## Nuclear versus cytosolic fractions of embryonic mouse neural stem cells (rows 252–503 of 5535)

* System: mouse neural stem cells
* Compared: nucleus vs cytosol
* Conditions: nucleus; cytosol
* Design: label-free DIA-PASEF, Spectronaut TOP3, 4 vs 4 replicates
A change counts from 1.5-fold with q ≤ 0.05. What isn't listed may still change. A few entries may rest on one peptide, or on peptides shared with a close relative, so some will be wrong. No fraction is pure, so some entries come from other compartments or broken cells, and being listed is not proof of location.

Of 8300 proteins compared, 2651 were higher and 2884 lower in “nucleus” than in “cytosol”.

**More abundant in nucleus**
gene_name,description,fold,same_direction_in
Dmap1,DNA methyltransferase 1-associated protein 1,22×,4/4
Mbd3,Methyl-CpG-binding domain protein 3,21×,4/4
Zfx,Zinc finger X-chromosomal protein,21×,4/4
Dpf2,Zinc finger protein ubi-d4,21×,4/4
Mecp2,Methyl-CpG-binding protein 2,21×,4/4
Tor1aip1,Torsin-1A-interacting protein 1,21×,4/4
Foxn3,Forkhead box protein N3,20×,4/4
Mta2,Metastasis-associated protein MTA2,20×,4/4
Hmga2,High mobility group protein HMGI-C,20×,4/4
Nup54,Nuclear pore complex protein Nup54,20×,4/4
Pax6,Paired box protein Pax-6,19×,4/4
Hira,Protein HIRA,19×,4/4
Brd8,Bromodomain-containing protein 8,19×,4/4
Brd4,Bromodomain-containing protein 4,19×,4/4
Chd4,Chromodomain-helicase-DNA-binding protein 4,19×,4/4
Khdrbs3,"KH domain-containing, RNA-binding, signal transduction-associated protein 3",19×,4/4
Pou3f3,"POU domain, class 3, transcription factor 3",19×,4/4
Nipbl,Nipped-B-like protein,18×,4/4
Bcl11a,BCL11 transcription factor A,18×,4/4
Usp3,Ubiquitin carboxyl-terminal hydrolase 3,18×,4/4
Champ1,Chromosome alignment-maintaining phosphoprotein 1,18×,4/4
Smpd4,Sphingomyelin phosphodiesterase 4,18×,4/4
Nolc1,Nucleolar and coiled-body phosphoprotein 1,18×,4/4
Cdk2ap1,Cyclin-dependent kinase 2-associated protein 1,18×,4/4
Phip,PH-interacting protein,18×,4/4
Dek,Protein DEK,17×,4/4
Numa1,Nuclear mitotic apparatus protein 1,17×,4/4
Thoc2,THO complex subunit 2,17×,4/4
Tmem214,Transmembrane protein 214,16×,4/4
Rad21,Double-strand-break repair protein rad21 homolog,16×,4/4
Hmgn5,High mobility group nucleosome-binding domain-containing protein 5,16×,4/4
Arid2,AT-rich interactive domain-containing protein 2,16×,4/4
Nol8,Nucleolar protein 8,16×,4/4
Lmnb2,Lamin-B2,16×,4/4
Nop56,Nucleolar protein 56,16×,4/4
Nrm,Nurim,16×,4/4
Gtf2i,General transcription factor II-I,16×,4/4
Hmga1,High mobility group protein HMG-I/HMG-Y,16×,4/4
Slc4a1,Band 3 anion transport protein,16×,4/4
Brd3,Bromodomain-containing protein 3,16×,4/4
Raly,RNA-binding protein Raly,16×,4/4
Hp1bp3,Heterochromatin protein 1-binding protein 3,15×,4/4
H4c1,Histone H4,15×,4/4
Emx1,Homeobox protein EMX1,15×,4/4
Brd7,Bromodomain-containing protein 7,15×,4/4
Mau2,MAU2 chromatid cohesion factor homolog,15×,4/4
Scaf4,SR-related and CTD-associated factor 4,15×,4/4
Psip1,PC4 and SFRS1-interacting protein,15×,4/4
Sap18,Histone deacetylase complex subunit SAP18,15×,4/4
Dnmt3a,DNA (cytosine-5)-methyltransferase 3A,15×,4/4
Msl1,Male-specific lethal 1 homolog,15×,4/4
Wdr43,WD repeat-containing protein 43,15×,4/4
Orc3,Origin recognition complex subunit 3,15×,4/4
Prr12,Proline-rich protein 12,14×,4/4
Myt1,Myelin transcription factor 1,14×,4/4
Znf513,Zinc finger protein 513,14×,4/4
Phf20l1,PHD finger protein 20-like protein 1,14×,4/4
Nfix,Nuclear factor 1 X-type,14×,4/4
Tead1,Transcriptional enhancer factor TEF-1,14×,4/4
Sp3,Transcription factor Sp3,14×,4/4
Thoc1,THO complex subunit 1,14×,4/4
Znf710,Zinc finger protein 710,14×,4/4
Rbm25,RNA-binding protein 25,14×,4/4
Zc3hav1,Zinc finger CCCH-type antiviral protein 1,14×,4/4
Smarca1,SWI/SNF-related matrix-associated actin-dependent regulator of chromatin subfamily A member 1,14×,4/4
Prdm16,Histone-lysine N-methyltransferase PRDM16,13×,4/4
Bend3,BEN domain-containing protein 3,13×,4/4
Mtf2,Metal-response element-binding transcription factor 2,13×,4/4
Zeb2,Zinc finger E-box-binding homeobox 2,13×,4/4
Bcl7c,B-cell CLL/lymphoma 7 protein family member C,13×,4/4
Top1,DNA topoisomerase 1,13×,4/4

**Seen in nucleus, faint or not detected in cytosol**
gene_name,protein_name,replicates_detected
Klf7,Krueppel-like factor 7,4/4
Samd8,Sphingomyelin synthase-related protein 1,4/4
Zic1,Zinc finger protein ZIC 1,4/4
Q8K2W9,Uncharacterized protein C14orf93 homolog,4/4
Esco1,N-acetyltransferase ESCO1,4/4
Skil,Ski-like protein,4/4
Srebf1,Sterol regulatory element-binding protein 1,4/4
Mafk,Transcription factor MafK,4/4
Evc,EvC complex member EVC,4/4
Jcad,Junctional cadherin 5-associated protein,4/4
Elk3,ETS domain-containing protein Elk-3,4/4
Lhx9,LIM/homeobox protein Lhx9,4/4
Dpf3,Zinc finger protein DPF3,4/4
Esrra,Steroid hormone receptor ERR1,4/4
Inpp5d,"Phosphatidylinositol 3,4,5-trisphosphate 5-phosphatase 1",4/4
Elk4,ETS domain-containing protein Elk-4,4/4
Kmt5c,Histone-lysine N-methyltransferase KMT5C,4/4
Tctn3,Tectonic-3,4/4
Pigq,Phosphatidylinositol N-acetylglucosaminyltransferase subunit Q,4/4
Enpp3,Ectonucleotide pyrophosphatase/phosphodiesterase family member 3,4/4
Colgalt2,Procollagen galactosyltransferase 2,4/4
Scrt1,Transcriptional repressor scratch 1,4/4
Mycl,Protein L-Myc,4/4
P3h4,Endoplasmic reticulum protein SC65,4/4
Tp73,Tumor protein p73,4/4
Mxd3,Max dimerization protein 3,4/4
Tctn1,Tectonic-1,4/4
Ctcfl,Transcriptional repressor CTCFL,4/4
Fsbp,Fibrinogen silencer-binding protein,4/4
Zfhx3,Zinc finger homeobox protein 3,4/4
H2-K1,"H-2 class I histocompatibility antigen, K-B alpha chain",4/4
Pou3f1,"POU domain, class 3, transcription factor 1",4/4
Pdik1l,Serine/threonine-protein kinase PDIK1L,4/4
Arid5b,AT-rich interactive domain-containing protein 5B,4/4
Setdb2,Histone-lysine N-methyltransferase SETDB2,4/4
Ifi204,Interferon-activable protein 204,4/4

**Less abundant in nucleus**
symbol,description,fold,same_direction_in
Uchl1,Ubiquitin carboxyl-terminal hydrolase isozyme L1,21×,4/4
Prep,Prolyl endopeptidase,21×,4/4
Jpt2,Jupiter microtubule associated homolog 2,21×,4/4
Psmd9,26S proteasome non-ATPase regulatory subunit 9,21×,4/4
Gapdh,Glyceraldehyde-3-phosphate dehydrogenase,21×,4/4
Arhgef18,Rho guanine nucleotide exchange factor 18,21×,4/4
Fdps,Farnesyl pyrophosphate synthase,21×,4/4
Otub1,Ubiquitin thioesterase OTUB1,21×,4/4
Glo1,Lactoylglutathione lyase,21×,4/4
Acly,ATP-citrate synthase,20×,4/4
Ptma,Prothymosin alpha,20×,4/4
Mdh1,"Malate dehydrogenase, cytoplasmic",20×,4/4
Mtap,S-methyl-5'-thioadenosine phosphorylase,20×,4/4
Got1,"Aspartate aminotransferase, cytoplasmic",20×,4/4
Clic4,Chloride intracellular channel protein 4,20×,4/4
Mtr,Methionine synthase,20×,4/4
Aacs,Acetoacetyl-CoA synthetase,20×,4/4
Aprt,Adenine phosphoribosyltransferase,20×,4/4
Gpr89,Golgi pH regulator,20×,3/3
Pgls,6-phosphogluconolactonase,20×,4/4
Lta4h,Leukotriene A-4 hydrolase,20×,4/4
Dus1l,tRNA-dihydrouridine(16/17) synthase [NAD(P)(+)]-like,20×,2/2
Cryz,Quinone oxidoreductase,20×,4/4
Cbr1,Carbonyl reductase [NADPH] 1,19×,4/4
Tpi1,Triosephosphate isomerase,19×,4/4
Gbe1,"1,4-alpha-glucan-branching enzyme",19×,4/4
Rnf114,E3 ubiquitin-protein ligase RNF114,19×,4/4
Dhfr,Dihydrofolate reductase,19×,4/4
Ahcy,Adenosylhomocysteinase,19×,4/4
Pafah1b2,Platelet-activating factor acetylhydrolase IB subunit alpha2,19×,4/4
Pmm2,Phosphomannomutase 2,19×,4/4
Nt5c,"5'(3')-deoxyribonucleotidase, cytosolic type",19×,4/4
Ensa,Alpha-endosulfine,19×,3/3
Gpi,Glucose-6-phosphate isomerase,19×,4/4
Heatr3,HEAT repeat-containing protein 3,19×,4/4
Dctpp1,dCTP pyrophosphatase 1,19×,4/4
Gclc,Glutamate--cysteine ligase catalytic subunit,19×,4/4
Rrm1,Ribonucleoside-diphosphate reductase large subunit,19×,4/4
Nme2,Nucleoside diphosphate kinase B,19×,4/4
Fscn1,Fascin,19×,4/4
Carhsp1,Calcium-regulated heat stable protein 1,19×,3/3
Hemk2,Methyltransferase HEMK2,19×,2/2
Rnpep,Aminopeptidase B,19×,4/4
Nxn,Nucleoredoxin,19×,4/4
Anp32a,Acidic leucine-rich nuclear phosphoprotein 32 family member A,19×,4/4
Adsl,Adenylosuccinate lyase,19×,4/4
Pgam1,Phosphoglycerate mutase 1,19×,4/4
Rad54b,DNA repair and recombination protein RAD54B,18×,4/4
Srm,Spermidine synthase,18×,4/4
Dpp3,Dipeptidyl peptidase 3,18×,4/4
Tkt,Transketolase,18×,4/4
Ube2g1,Ubiquitin-conjugating enzyme E2 G1,18×,4/4
Atic,Bifunctional purine biosynthesis protein ATIC,18×,4/4
Txnrd1,"Thioredoxin reductase 1, cytoplasmic",18×,4/4
Glrx3,Glutaredoxin-3,18×,4/4
Casp6,Caspase-6,18×,4/4
Acy1,Aminoacylase-1,18×,4/4
Pdxk,Pyridoxal kinase,18×,4/4
Mpi,Mannose-6-phosphate isomerase,18×,4/4
Akr1a1,Aldo-keto reductase family 1 member A1,18×,4/4
Gsr,"Glutathione reductase, mitochondrial",18×,4/4
Clic1,Chloride intracellular channel protein 1,18×,4/4
Thumpd1,THUMP domain-containing protein 1,18×,4/4
Rpe,Ribulose-phosphate 3-epimerase,18×,4/4
Zyx,Zyxin,18×,4/4
Casp3,Caspase-3,17×,4/4
Hdhd2,Haloacid dehalogenase-like hydrolase domain-containing protein 2,17×,4/4
Pepd,Xaa-Pro dipeptidase,17×,4/4
Idi1,Isopentenyl-diphosphate Delta-isomerase 1,17×,4/4
Cnbp,CCHC-type zinc finger nucleic acid binding protein,17×,4/4
Gfus,GDP-L-fucose synthase,17×,3/3
Mettl1,tRNA (guanine-N(7)-)-methyltransferase,17×,4/4
Pnp,Purine nucleoside phosphorylase,17×,4/4

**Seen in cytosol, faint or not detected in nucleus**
gene,name,replicates_detected
Rad51b,DNA repair protein RAD51 homolog 2,4/4
Selenow,Selenoprotein W,4/4
Alkbh4,Alpha-ketoglutarate-dependent dioxygenase alkB homolog 4,4/4
Rfwd3,E3 ubiquitin-protein ligase RFWD3,4/4
Otud5,OTU domain-containing protein 5,4/4
Upp1,Uridine phosphorylase 1,4/4
Tesk2,Dual specificity testis-specific protein kinase 2,4/4
Urm1,Ubiquitin-related modifier 1,4/4
Bcl2l2,Bcl-2-like protein 2,4/4
Phlpp2,PH domain leucine-rich repeat-containing protein phosphatase 2,4/4
Cdkn2c,Cyclin-dependent kinase 4 inhibitor C,4/4
Ap5m1,AP-5 complex subunit mu-1,4/4
B1ARW8,Uncharacterized protein C1orf122 homolog,4/4
Polr3k,DNA-directed RNA polymerase III subunit RPC10,4/4
Calb1,Calbindin,4/4
Gstt2,Glutathione S-transferase theta-2,4/4
Zranb1,Ubiquitin thioesterase Zranb1,4/4
Klhl36,Kelch-like protein 36,4/4
Nudt22,Uridine diphosphate glucose pyrophosphatase NUDT22,4/4
Atox1,Copper transport protein ATOX1,4/4
Asnsd1,Asparagine synthetase domain-containing protein 1,4/4
Dapp1,Dual adapter for phosphotyrosine and 3-phosphotyrosine and 3-phosphoinositide,4/4
Trim62,E3 ubiquitin-protein ligase TRIM62,4/4
Svbp,Small vasohibin-binding protein,4/4
Nrbf2,Nuclear receptor-binding factor 2,4/4
Adss1,Adenylosuccinate synthetase isozyme 1,4/4
Ilrun,Protein ILRUN,4/4
Rnf141,RING finger protein 141,4/4
Wipf3,WAS/WASL-interacting protein family member 3,4/4
Ubxn2a,UBX domain-containing protein 2A,4/4
Tbc1d14,TBC1 domain family member 14,4/4
Fbxo9,F-box only protein 9,4/4
Mturn,Maturin,4/4
Abhd14b,Putative protein-lysine deacylase ABHD14B,4/4
Iftap,Intraflagellar transport-associated protein,4/4
Cdin1,CDAN1-interacting nuclease 1,4/4
Nr2c2ap,Nuclear receptor 2C2-associated protein,4/4
Aamdc,Mth938 domain-containing protein,4/4
Cdkn2d,Cyclin-dependent kinase 4 inhibitor D,4/4
Lgals7,Galectin-7,4/4
Dph3,Diphthamide biosynthesis protein 3,4/4
Ulk3,Serine/threonine-protein kinase ULK3,4/4
Lysmd2,LysM and putative peptidoglycan-binding domain-containing protein 2,4/4
Churc1,Protein Churchill,4/4
Limk1,LIM domain kinase 1,4/4
Prkca,Protein kinase C alpha type,4/4
Hps1,BLOC-3 complex member HPS1,4/4
Fem1aa,Protein fem-1 homolog A-A,4/4
Dnajc27,DnaJ homolog subfamily C member 27,4/4
Fam135a,Protein FAM135A,4/4
Fgf17,Fibroblast growth factor 17,4/4
Fam221a,Protein FAM221A,4/4
Adprm,Manganese-dependent ADP-ribose/CDP-alcohol diphosphatase,4/4
Tmed8,Protein TMED8,4/4
Mblac1,Metallo-beta-lactamase domain-containing protein 1,4/4
Per1,Period circadian protein homolog 1,4/4
Swsap1,ATPase SWSAP1,4/4
Tusc1,Tumor suppressor candidate gene 1 protein homolog,4/4
Thumpd2,U6 snRNA (guanine-N(2))-methyltransferase THUMPD2,4/4
Rwdd2b,RWD domain-containing protein 2B,4/4
Dusp19,Dual specificity protein phosphatase 19,4/4
Sncg,Gamma-synuclein,4/4
Srxn1,Sulfiredoxin-1,4/4
Gon7,EKC/KEOPS complex subunit GON7,4/4
Cdca4,Cell division cycle-associated protein 4,4/4
Crtc3,CREB-regulated transcription coactivator 3,4/4
Ap5s1,AP-5 complex subunit sigma-1,4/4
Rps6kc1,Ribosomal protein S6 kinase delta-1,4/4
Dgkq,Diacylglycerol kinase theta,4/4
Cdkn3,Cyclin-dependent kinase inhibitor 3,4/4
Serpina6,Corticosteroid-binding globulin,4/4
Kctd9,BTB/POZ domain-containing protein KCTD9,4/4